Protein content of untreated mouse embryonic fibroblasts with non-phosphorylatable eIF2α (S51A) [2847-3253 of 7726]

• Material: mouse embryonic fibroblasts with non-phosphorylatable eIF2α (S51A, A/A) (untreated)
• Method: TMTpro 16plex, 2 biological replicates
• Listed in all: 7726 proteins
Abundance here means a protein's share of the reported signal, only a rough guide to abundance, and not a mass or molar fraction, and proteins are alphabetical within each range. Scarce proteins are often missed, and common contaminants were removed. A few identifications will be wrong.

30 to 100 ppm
• 2900026A02Rik (RIKEN cDNA 2900026A02 gene)
• Abcb7 (Iron-sulfur clusters transporter ABCB7, mitochondrial)
• Abhd12 (Lysophosphatidylserine lipase ABHD12)
• Abracl (Costars family protein ABRACL)
• Acad8 (Isobutyryl-CoA dehydrogenase, mitochondrial)
• Acot1 (Acyl-coenzyme A thioesterase 1)
• Acsf3 (Malonate--CoA ligase ACSF3, mitochondrial)
• Adam10 (Disintegrin and metalloproteinase domain-containing protein 10)
• Adi1 (Acireductone dioxygenase)
• Ak1 (Adenylate kinase isoenzyme 1)
• Akap11 (A kinase anchor protein 11)
• Akr7a2 (Aflatoxin B1 aldehyde reductase member 2)
• Alcam (CD166 antigen)
• Alg2 (Alpha-1,3/1,6-mannosyltransferase ALG2)
• Ankrd52 (Serine/threonine-protein phosphatase 6 regulatory ankyrin repeat subunit C)
• Ano10 (Anoctamin-10)
• Apbb1ip (Amyloid beta A4 precursor protein-binding family B member 1-interacting protein)
• Apbb2 (Amyloid beta precursor protein binding family B member 2)
• Aplp2 (Amyloid beta precursor like protein 2)
• Arf6 (ADP-ribosylation factor 6)
• Arfgef1 (Brefeldin A-inhibited guanine nucleotide-exchange protein 1)
• Arhgap5 (Rho GTPase-activating protein 5)
• Arhgef17 (Rho guanine nucleotide exchange factor 17)
• Arid1b (AT-rich interactive domain-containing protein 1B)
• Arih2 (E3 ubiquitin-protein ligase ARIH2)
• Arl6 (ADP-ribosylation factor-like protein 6)
• Arpc1a (Actin-related protein 2/3 complex subunit 1A)
• Ate1 (Arginyl-tRNA--protein transferase 1)
• Atg3 (Ubiquitin-like-conjugating enzyme ATG3)
• Atg7 (Ubiquitin-like modifier-activating enzyme ATG7)
• Atp5if1 (ATPase inhibitor, mitochondrial)
• Atp6v0a1 (V-type proton ATPase 116 kDa subunit a 1)
• Aup1 (Lipid droplet-regulating VLDL assembly factor AUP1)
• Bccip (BRCA2 and CDKN1A-interacting protein)
• Bcl2l13 (Bcl-2-like protein 13)
• Bola2 (BolA-like protein 2)
• Bpnt2 (Golgi-resident adenosine 3',5'-bisphosphate 3'-phosphatase)
• Brca1 (Breast cancer type 1 susceptibility protein homolog)
• Brd1 (Bromodomain-containing protein 1)
• Brms1l (Breast cancer metastasis-suppressor 1-like protein)
• Cactin (Splicing factor Cactin)
• Calcoco1 (Calcium-binding and coiled-coil domain-containing protein 1)
• Camk2g (calcium/calmodulin-dependent protein kinase)
• Cc2d1b (Coiled-coil and C2 domain-containing protein 1B)
• Ccdc22 (Coiled-coil domain-containing protein 22)
• Ccnh (Cyclin-H)
• Ccnt1 (Cyclin-T1)
• Cdc123 (Translation initiation factor eIF2 assembly protein)
• Cdk6 (Cyclin-dependent kinase 6)
• Cfap36 (Cilia- and flagella-associated protein 36)
• Cggbp1 (CGG triplet repeat-binding protein 1)
• Chd3 (Chromodomain helicase DNA binding protein 3)
• Chmp3 (Charged multivesicular body protein 3)
• Cmas (N-acylneuraminate cytidylyltransferase)
• Cnbp (CCHC-type zinc finger nucleic acid binding protein)
• Cnot4 (CCR4-NOT transcription complex subunit 4)
• Cnpy3 (Protein canopy homolog 3)
• Cog2 (Conserved oligomeric Golgi complex subunit 2)
• Col18a1 (Collagen alpha-1(XVIII) chain)
• Copg2 (Coatomer subunit gamma-2)
• Cops8 (COP9 signalosome complex subunit 8)
• Cox17 (Cytochrome c oxidase copper chaperone)
• Cox7a2 (Cytochrome c oxidase subunit 7A2, mitochondrial)
• Cpt1a (Carnitine O-palmitoyltransferase 1, liver isoform)
• Crot (Peroxisomal carnitine O-octanoyltransferase)
• Ctdp1 (RNA polymerase II subunit A C-terminal domain phosphatase)
• Ctps2 (CTP synthase 2)
• Cwc15 (Spliceosome-associated protein CWC15 homolog)
• Cwc25 (Pre-mRNA-splicing factor CWC25 homolog)
• Cxadr (Coxsackievirus and adenovirus receptor homolog)
• Daam1 (Disheveled-associated activator of morphogenesis 1)
• Dcaf1 (DDB1- and CUL4-associated factor 1)
• Dck (Deoxycytidine kinase)
• Ddx31 (ATP-dependent DNA helicase DDX31)
• Dgcr8 (Microprocessor complex subunit DGCR8)
• Dimt1 (Dimethyladenosine transferase)
• Dis3l2 (DIS3-like exonuclease 2)
• Dnaja3 (DnaJ homolog subfamily A member 3, mitochondrial)
• Dnajc25 (DnaJ homolog subfamily C member 25)
• Dnajc5 (DnaJ homolog subfamily C member 5)
• Dnm1 (Dynamin-1)
• Dph5 (Diphthine methyl ester synthase)
• Dtymk (Thymidylate kinase)
• Dvl2 (Segment polarity protein dishevelled homolog DVL-2)
• Dynll2 (Dynein light chain 2, cytoplasmic)
• Ehbp1 (EH domain-binding protein 1)
• Ehmt1 (Histone-lysine N-methyltransferase EHMT1)
• Eif2b4 (Translation initiation factor eIF2B subunit delta)
• Eif2b5 (Translation initiation factor eIF2B subunit epsilon)
• Eif2d (Eukaryotic translation initiation factor 2D)
• Eno3 (Beta-enolase)
• Ep300 (Histone acetyltransferase p300)
• Eral1 (GTPase Era, mitochondrial)
• Erlec1 (Endoplasmic reticulum lectin 1)
• Exoc6b (Exocyst complex component 6B)
• Exosc3 (Exosome complex component RRP40)
• Exosc6 (Exosome complex component MTR3)
• Ext2 (Exostosin-2)
• Fabp4 (Fatty acid-binding protein, adipocyte)
• Fam193a (Protein FAM193A)
• Fat4 (Protocadherin Fat 4)
• Fcho2 (F-BAR domain only protein 2)
• Fech (Ferrochelatase, mitochondrial)
• Fhip2a (FHF complex subunit HOOK interacting protein 2A)
• Fip1l1 (Pre-mRNA 3'-end-processing factor FIP1)
• Fkbp2 (Peptidyl-prolyl cis-trans isomerase FKBP2)
• Fkbp7 (Peptidyl-prolyl cis-trans isomerase FKBP7)
• Fnbp1l (Formin-binding protein 1-like)
• Fosl2 (Fos-related antigen 2)
• Fyttd1 (UAP56-interacting factor)
• Gabpa (GA-binding protein alpha chain)
• Gatd3 (Glutamine amidotransferase-like class 1 domain-containing protein 3, mitochondrial)
• Gbe1 (1,4-alpha-glucan-branching enzyme)
• Get4 (Golgi to ER traffic protein 4 homolog)
• Gid8 (Glucose-induced degradation protein 8 homolog)
• Gins4 (DNA replication complex GINS protein SLD5)
• Gna13 (Guanine nucleotide-binding protein subunit alpha-13)
• Gng12 (Guanine nucleotide-binding protein G(I)/G(S)/G(O) subunit gamma-12)
• Gosr1 (Golgi SNAP receptor complex member 1)
• Gpatch4 (G patch domain-containing protein 4)
• Gprc5a (Retinoic acid-induced protein 3)
• Gpsm1 (G-protein-signaling modulator 1)
• Grb10 (Growth factor receptor-bound protein 10)
• Grcc10 (Protein C10)
• Grhpr (Glyoxylate reductase/hydroxypyruvate reductase)
• Gsk3a (Glycogen synthase kinase-3 alpha)
• Gtf3c2 (General transcription factor 3C polypeptide 2)
• Gtf3c3 (General transcription factor IIIC, polypeptide 3)
• H1-0 (Histone H1.0)
• H1-1 (Histone H1.1)
• H2-Q4 (Histocompatibility 2, Q region locus 4)
• H2az2/H2az1 (Histone H2A.V)
• Hacd3 (Very-long-chain (3R)-3-hydroxyacyl-CoA dehydratase 3)
• Hccs (Holocytochrome c-type synthase)
• Hdac6 (Protein deacetylase HDAC6)
• Hdgfl2 (Hepatoma-derived growth factor-related protein 2)
• Heatr5a (HEAT repeat-containing protein 5A)
• Heatr6 (HEAT repeat-containing protein 6)
• Helb (DNA helicase B)
• Herc1 (HECT-type E3 ubiquitin transferase)
• Herc2 (E3 ubiquitin-protein ligase HERC2)
• Hmces (Abasic site processing protein HMCES)
• Hmg20a (High mobility group protein 20A)
• Hmgn5 (High mobility group nucleosome-binding domain-containing protein 5)
• Hnrnph2 (Heterogeneous nuclear ribonucleoprotein H2)
• Hnrnph3 (Heterogeneous nuclear ribonucleoprotein H3)
• Homer3 (Homer protein homolog 3)
• Hsbp1 (Heat shock factor-binding protein 1)
• Hspa13 (Heat shock 70 kDa protein 13)
• Hspb8 (Heat shock protein beta-8)
• Ifit3 (Interferon-induced protein with tetratricopeptide repeats 3)
• Ift74 (Intraflagellar transport protein 74 homolog)
• Igtp (Immunity-related GTPase family M protein 3)
• Imp4 (U3 small nucleolar ribonucleoprotein protein IMP4)
• Inpp1 (Inositol polyphosphate 1-phosphatase)
• Ints11 (Integrator complex subunit 11)
• IntS13 (Integrator complex subunit 13)
• Ints2 (Integrator complex subunit 2)
• Ints6 (Integrator complex subunit 6)
• Irf2bp2 (Interferon regulatory factor 2-binding protein 2)
• Irf2bpl (Probable E3 ubiquitin-protein ligase IRF2BPL)
• Ivns1abp (Influenza virus NS1A-binding protein homolog)
• Jpt1 (Jupiter microtubule associated homolog 1)
• Kat7 (Histone acetyltransferase KAT7)
• Kdm5c (Lysine-specific demethylase 5C)
• Kif14 (Kinesin-like protein KIF14)
• Kif22 (Kinesin-like protein KIF22)
• Kif3b (Kinesin-like protein KIF3B)
• Kifbp (KIF-binding protein)
• Kti12 (Protein KTI12 homolog)
• Lama5 (Laminin subunit alpha-5)
• Leng8 (Leukocyte receptor cluster member 8 homolog)
• Lrch3 (DISP complex protein LRCH3)
• Lrrc8a (Volume-regulated anion channel subunit LRRC8A)
• Lsm14b (Protein LSM14 homolog B)
• Lsm6 (U6 snRNA-associated Sm-like protein LSm6)
• Ltbp3 (Latent-transforming growth factor beta-binding protein 3)
• Ltv1 (Protein LTV1 homolog)
• Lypla2 (Acyl-protein thioesterase 2)
• Lztfl1 (Leucine zipper transcription factor-like protein 1)
• M6pr (Cation-dependent mannose-6-phosphate receptor)
• Man1b1 (Endoplasmic reticulum mannosyl-oligosaccharide 1,2-alpha-mannosidase)
• Man2b1 (Lysosomal alpha-mannosidase)
• Mapk7 (Mitogen-activated protein kinase 7)
• Mccc2 (Methylcrotonoyl-CoA carboxylase beta chain, mitochondrial)
• Mcl1 (Induced myeloid leukemia cell differentiation protein Mcl-1 homolog)
• Med13 (Mediator of RNA polymerase II transcription subunit 13)
• Med20 (Mediator of RNA polymerase II transcription subunit 20)
• Med4 (Mediator of RNA polymerase II transcription subunit 4)
• Mettl13 (eEF1A lysine and N-terminal methyltransferase)
• Mga (MAX gene-associated protein)
• Mgat2 (Alpha-1,6-mannosyl-glycoprotein 2-beta-N-acetylglucosaminyltransferase)
• Micall1 (MICAL-like protein 1)
• Mlh1 (DNA mismatch repair protein Mlh1)
• Mmut (Methylmalonyl-CoA mutase, mitochondrial)
• Mrfap1 (MORF4 family-associated protein 1)
• Mrpl28 (Large ribosomal subunit protein bL28m)
• Mrpl3 (Large ribosomal subunit protein uL3m)
• Mrpl38 (Large ribosomal subunit protein mL38)
• Mrpl44 (Large ribosomal subunit protein mL44)
• Mrpl47 (Large ribosomal subunit protein uL29m)
• Mrpl58 (Large ribosomal subunit protein mL62)
• Mrps34 (Small ribosomal subunit protein mS34)
• Mrps35 (Small ribosomal subunit protein mS35)
• Msi2 (RNA-binding protein Musashi homolog 2)
• Msmo1 (Methylsterol monooxygenase 1)
• Mtcl2 (Microtubule cross-linking factor 2)
• Mtmr12 (Myotubularin-related protein 12)
• Mtmr6 (Phosphatidylinositol-3,5-bisphosphate 3-phosphatase MTMR6)
• Mycbp2 (E3 ubiquitin-protein ligase MYCBP2)
• Myh14 (Myosin-14)
• Naa16 (N-alpha-acetyltransferase 16, NatA auxiliary subunit)
• Nab2 (NGFI-A-binding protein 2)
• Naga (Alpha-N-acetylgalactosaminidase)
• Ncaph2 (Condensin-2 complex subunit H2)
• Ndc1 (Nucleoporin NDC1)
• Ndufa12 (NADH dehydrogenase [ubiquinone] 1 alpha subcomplex subunit 12)
• Ndufa13 (NADH dehydrogenase [ubiquinone] 1 alpha subcomplex subunit 13)
• Ndufa7 (NADH dehydrogenase [ubiquinone] 1 alpha subcomplex subunit 7)
• Necap2 (Adaptin ear-binding coat-associated protein 2)
• Nek9 (Serine/threonine-protein kinase Nek9)
• Nelfcd (Negative elongation factor D)
• Nelfe (Negative elongation factor E)
• Nherf2 (Na(+)/H(+) exchange regulatory cofactor NHE-RF2)
• Nhp2 (H/ACA ribonucleoprotein complex subunit 2)
• Nipsnap1 (Protein NipSnap homolog 1)
• Nktr (NK-tumor recognition protein)
• Nol12 (Nucleolar protein 12)
• Nol7 (U3 small nucleolar RNA-associated protein NOL7)
• Nop53 (Ribosome biogenesis protein NOP53)
• Nop9 (Nucleolar protein 9)
• Npm3 (Nucleoplasmin-3)
• Nptn (Neuroplastin)
• Nr3c1 (Glucocorticoid receptor)
• Nrp2 (Neuropilin-2)
• Nsmce2 (E3 SUMO-protein ligase NSE2)
• Nt5c (5'(3')-deoxyribonucleotidase, cytosolic type)
• Nt5dc1 (5'-nucleotidase domain-containing protein 1)
• Ntmt1 (N-terminal Xaa-Pro-Lys N-methyltransferase 1)
• Nubp2 (Cytosolic Fe-S cluster assembly factor NUBP2)
• Nudt9 (ADP-ribose pyrophosphatase, mitochondrial)
• Orc2 (Origin recognition complex subunit 2)
• Orc4 (Origin recognition complex subunit 4)
• Os9 (Protein OS-9)
• Osbpl11 (Oxysterol-binding protein-related protein 11)
• Osbpl3 (Oxysterol-binding protein)
• Osbpl8 (Oxysterol-binding protein-related protein 8)
• Ostf1 (Osteoclast-stimulating factor 1)
• Pafah1b2 (Platelet-activating factor acetylhydrolase IB subunit alpha2)
• Pafah1b3 (Platelet-activating factor acetylhydrolase IB subunit alpha1)
• Pald1 (Paladin)
• Patl1 (Protein PAT1 homolog 1)
• Pcid2 (PCI domain-containing protein 2)
• Pcyox1l (Prenylcysteine oxidase 1-like)
• Pdcd10 (Programmed cell death protein 10)
• Pdcd2 (Programmed cell death protein 2)
• Pfdn1 (Prefoldin subunit 1)
• Phf10 (PHD finger protein 10)
• Phf23 (PHD finger protein 23)
• Phf6 (PHD finger protein 6)
• Pigt (GPI-anchor transamidase component PIGT)
• Pih1d1 (PIH1 domain-containing protein 1)
• Pik3r2 (Phosphatidylinositol 3-kinase regulatory subunit beta)
• Pip5k1a (Phosphatidylinositol 4-phosphate 5-kinase type-1 alpha)
• Plbd2 (Putative phospholipase B-like 2)
• Plekhh2 (Pleckstrin homology domain-containing family H member 2)
• Poglut1 (Protein O-glucosyltransferase 1)
• Poglut2 (Protein O-glucosyltransferase 2)
• Pold3 (DNA polymerase delta subunit 3)
• Poldip2 (Polymerase delta-interacting protein 2)
• Polr2g (DNA-directed RNA polymerase II subunit RPB7)
• Pphln1 (Periphilin 1)
• Ppic (Peptidyl-prolyl cis-trans isomerase C)
• Ppif (Peptidyl-prolyl cis-trans isomerase F, mitochondrial)
• Ppm1a (Protein phosphatase 1A)
• Ppp1r12c (Protein phosphatase 1 regulatory subunit 12C)
• Ppp2r5e (Serine/threonine-protein phosphatase 2A 56 kDa regulatory subunit epsilon isoform)
• Prkab1 (5'-AMP-activated protein kinase subunit beta-1)
• Prkra (Interferon-inducible double-stranded RNA-dependent protein kinase activator A)
• Prrc1 (Protein PRRC1)
• Prune2 (Protein prune homolog 2)
• Ptp4a2 (Protein tyrosine phosphatase type IVA 2)
• Purb (Transcriptional regulator protein Pur-beta)
• Pvr (Cd155)
• Pycr3 (Pyrroline-5-carboxylate reductase 3)
• Q6PIU9 (Uncharacterized protein FLJ45252 homolog)
• Qrsl1 (Glutamyl-tRNA(Gln) amidotransferase subunit A, mitochondrial)
• Qtrt2 (Queuine tRNA-ribosyltransferase accessory subunit 2)
• Rab23 (Ras-related protein Rab-23)
• Rabggtb (Geranylgeranyl transferase type-2 subunit beta)
• Rabl6 (Rab-like protein 6)
• Ranbp10 (Ran-binding protein 10)
• Rasa1 (Ras GTPase-activating protein 1)
• Rassf1 (Ras association domain-containing protein 1)
• Rbm3 (RNA-binding protein 3)
• Rbpms2 (RNA-binding protein with multiple splicing 2)
• Rbsn (Rabenosyn-5)
• Rdh11 (Retinol dehydrogenase 11)
• Recql (ATP-dependent DNA helicase Q1)
• Reep5 (Receptor expression-enhancing protein)
• Rel (Proto-oncogene c-Rel)
• Relch (RAB11-binding protein RELCH)
• Rer1 (Protein RER1)
• Rictor (Rapamycin-insensitive companion of mTOR)
• Rida (2-iminobutanoate/2-iminopropanoate deaminase)
• Rin1 (Ras and Rab interactor 1)
• Riok1 (Serine/threonine-protein kinase RIO1)
• Rnaseh2b (Ribonuclease H2 subunit B)
• Ror2 (Tyrosine-protein kinase transmembrane receptor ROR2)
• Rpa2 (Replication protein A 32 kDa subunit)
• Rplp1 (Large ribosomal subunit protein P1)
• Rprd1a (Regulation of nuclear pre-mRNA domain-containing protein 1A)
• Rps19bp1 (Active regulator of SIRT1)
• RtcA (RNA 3'-terminal phosphate cyclase)
• S100a13 (Protein S100-A13)
• Sars2 (Serine--tRNA ligase, mitochondrial)
• Scfd2 (Sec1 family domain-containing protein 2)
• Scrn2 (Secernin-2)
• Sde2 (Splicing regulator SDE2)
• Sdf2 (Stromal cell-derived factor 2)
• Setdb1 (Histone-lysine N-methyltransferase SETDB1)
• Sf3b5 (Splicing factor 3B subunit 5)
• Sh3bgrl3 (SH3 domain-binding glutamic acid-rich-like protein 3)
• Sh3d19 (SH3 domain-containing protein 19)
• Sipa1 (Signal-induced proliferation-associated protein 1)
• Sirt1 (NAD-dependent protein deacetylase sirtuin-1)
• Slain2 (SLAIN motif-containing protein 2)
• Slc1a5 (Neutral amino acid transporter B(0))
• Slc25a20 (Mitochondrial carnitine/acylcarnitine carrier protein)
• Slc33a1 (Acetyl-coenzyme A transporter 1)
• Slc4a7 (Anion exchange protein)
• Slc6a6 (Sodium- and chloride-dependent taurine transporter)
• Slx9 (Ribosome biogenesis protein SLX9 homolog)
• Smap1 (Stromal membrane-associated protein 1)
• Smpdl3b (Acid sphingomyelinase-like phosphodiesterase 3b)
• Snap29 (Synaptosomal-associated protein 29)
• Snap47 (Synaptosomal-associated protein 47)
• Snrpd1 (Small nuclear ribonucleoprotein Sm D1)
• Snrpg (Small nuclear ribonucleoprotein G)
• Sorcs2 (VPS10 domain-containing receptor SorCS2)
• Sos1 (Son of sevenless homolog 1)
• Spag7 (Sperm-associated antigen 7)
• Spcs3 (Signal peptidase complex subunit 3)
• Spdl1 (Protein Spindly)
• Sqstm1 (Sequestosome-1)
• Ssr4 (Translocon-associated protein subunit delta)
• Ssu72 (RNA polymerase II subunit A C-terminal domain phosphatase SSU72)
• Stk10 (Serine/threonine-protein kinase 10)
• Ston1 (Stonin-1)
• Stx18 (Syntaxin-18)
• Sugp1 (SURP and G-patch domain-containing protein 1)
• Sumf2 (Inactive C-alpha-formylglycine-generating enzyme 2)
• Sumo2 (Small ubiquitin-related modifier 2)
• Suz12 (Polycomb protein Suz12)
• Synj1 (Synaptojanin-1)
• Taf6 (Transcription initiation factor TFIID subunit 6)
• Tarbp2 (RISC-loading complex subunit TARBP2)
• Tars3 (Threonine--tRNA ligase 2, cytoplasmic)
• Tasor2 (Protein TASOR 2)
• Tax1bp3 (Tax1-binding protein 3)
• Tbcc (Tubulin-specific chaperone C)
• Tbx15 (T-box transcription factor TBX15)
• Tcaf2 (TRPM8 channel-associated factor 2)
• Tcf20 (Transcription factor 20)
• Tcirg1 (V-type proton ATPase subunit a)
• Thoc6 (THO complex subunit 6 homolog)
• Thoc7 (THO complex subunit 7 homolog)
• Tial1 (Nucleolysin TIAR)
• Timm9 (Mitochondrial import inner membrane translocase subunit Tim9)
• Tmem165 (Putative divalent cation/proton antiporter TMEM165)
• Tmem33 (Transmembrane protein 33)
• Tns3 (Tensin-3)
• Tomm22 (Mitochondrial import receptor subunit TOM22 homolog)
• Tor1aip2 (Torsin-1A-interacting protein 2)
• Trappc13 (Trafficking protein particle complex subunit 13)
• Trappc3 (Trafficking protein particle complex subunit 3)
• Trappc9 (Trafficking protein particle complex subunit 9)
• Trim16 (Tripartite motif-containing protein 16)
• Trim25 (E3 ubiquitin/ISG15 ligase TRIM25)
• Trip6 (Thyroid receptor-interacting protein 6)
• Trir (Telomerase RNA component interacting RNase)
• Ttk (Dual specificity protein kinase TTK)
• Tyw1 (S-adenosyl-L-methionine-dependent tRNA 4-demethylwyosine synthase TYW1)
• Ube2h (Ubiquitin-conjugating enzyme E2 H)
• Ubl4a (Ubiquitin-like protein 4A)
• Ubl7 (Ubiquitin-like protein 7)
• Ufd1 (Ubiquitin recognition factor in ER-associated degradation protein 1)
• Usp16 (Ubiquitin carboxyl-terminal hydrolase 16)
• Usp38 (Ubiquitin carboxyl-terminal hydrolase 38)
• Vamp7 (Vesicle-associated membrane protein 7)
• Vps11 (Vacuolar protein sorting-associated protein 11 homolog)
• Vps26b (Vacuolar protein sorting-associated protein 26B)
• Vps28 (Vacuolar protein sorting-associated protein 28 homolog)
• Vps29 (Vacuolar protein sorting-associated protein 29)
• Vps52 (Vacuolar protein sorting-associated protein 52 homolog)
• Vwa8 (von Willebrand factor A domain-containing protein 8)
• Wdr41 (WD repeat-containing protein 41)
• Yap1 (Transcriptional coactivator YAP1)
• Yeats4 (YEATS domain-containing protein 4)
• Yrdc (Threonylcarbamoyl-AMP synthase)
• Ythdc2 (3'-5' RNA helicase YTHDC2)
• Zc3h12a (Endoribonuclease ZC3H12A)
• Zmym1 (Zinc finger, MYM domain containing 1)
• Znf609 (Zinc finger protein 609)
• Znf830 (Zinc finger protein 830)
• Zng1 (Zinc-regulated GTPase metalloprotein activator 1)
• Zswim8 (Zinc finger SWIM domain-containing protein 8)